## CELE_F15E6.6 – Xanthine dehydrogenase in Caenorhabditis elegans

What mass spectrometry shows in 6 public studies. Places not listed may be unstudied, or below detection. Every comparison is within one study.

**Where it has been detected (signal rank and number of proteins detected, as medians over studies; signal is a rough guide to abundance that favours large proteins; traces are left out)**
  young adult | #2500 of 5200 (2 studies)
  whole organism | #2900 of 4500 (1 study)

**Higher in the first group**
  L3 larvae (exiting dauer) vs dauer larvae, in whole daf-2(e1370) mutant Caenorhabditis elegans larvae: 34-fold (n=3)
  day 5 vs day 1 of adulthood, wild type, in whole adult C. elegans worms: 1.7-fold (n=4)
  daf-2(e1370) vs wild type, both at day 15 of adulthood, in whole adult C. elegans worms: 3-fold (n=4)

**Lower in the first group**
  adult day 12 vs adult day 2, both control RNAi, in whole adult Caenorhabditis elegans worms fed E. coli HT115: 2.1-fold (n=5)